## Ixodes ricinus A0A0K8RJV4 Protein disulfide-isomerase

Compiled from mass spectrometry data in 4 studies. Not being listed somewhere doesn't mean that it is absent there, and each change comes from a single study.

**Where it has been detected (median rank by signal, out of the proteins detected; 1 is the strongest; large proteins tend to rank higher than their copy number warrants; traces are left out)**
- midgut; rank 140 of 810 (4 studies, 100 to 200)

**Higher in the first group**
- midgut of Ixodes ricinus nymphs; fully fed vs unfed: 2.6-fold (n=3)
- midgut of adult female Ixodes ricinus ticks; 3 days of feeding vs unfed: 2.6-fold (n=3)
- midgut of adult female Ixodes ricinus ticks; 5 days of feeding vs unfed: 5.3-fold (n=3)
- midgut of adult female Ixodes ricinus ticks; 4 days after detachment vs unfed: 18-fold (n=3)
- midgut of adult female Ixodes ricinus ticks; 6 days after detachment vs unfed: 13-fold (n=3)
- midgut of adult female Ixodes ricinus ticks; 11 days after detachment vs unfed: 35-fold (n=3)